# GGT1, Glutathione hydrolase, Bos taurus

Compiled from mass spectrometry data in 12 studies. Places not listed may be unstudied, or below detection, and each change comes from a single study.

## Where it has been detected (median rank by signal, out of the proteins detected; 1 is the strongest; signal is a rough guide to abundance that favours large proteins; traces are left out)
- milk (Bos mutus with Bos taurus) | no. 56 of 410 (1 study)
- milk somatic cells | no. 150 of 1500 (1 study)
- milk | no. 110 of 400 (3 studies, 88 to 120)
- sour cream (microbial community with Bos taurus) | no. 140 of 400 (1 study)
- kefir (microbial community with Bos taurus) | no. 150 of 390 (1 study)
- cottage cheese (microbial community with Bos taurus) | no. 210 of 700 (1 study)
- kidney | no. 580 of 5200 (1 study)
- yogurt (microbial community with Bos taurus) | no. 220 of 580 (1 study)
- Brie cheese (microbial community with Bos taurus) | no. 400 of 1400 (1 study)
- testis | no. 2000 of 4400 (1 study)
- submandibular gland | no. 2000 of 3100 (1 study)

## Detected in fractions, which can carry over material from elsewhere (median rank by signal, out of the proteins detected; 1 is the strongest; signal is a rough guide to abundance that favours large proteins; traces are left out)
- milk, extracellular vesicles | no. 20 of 500 (2 studies, 13 to 28)
- infant formula, extracellular vesicles | no. 30 of 480 (1 study)
- seminal plasma, extracellular vesicles | no. 130 of 1800 (1 study)
- uterine fluid, extracellular vesicles | no. 330 of 1600 (2 studies, 320 to 330)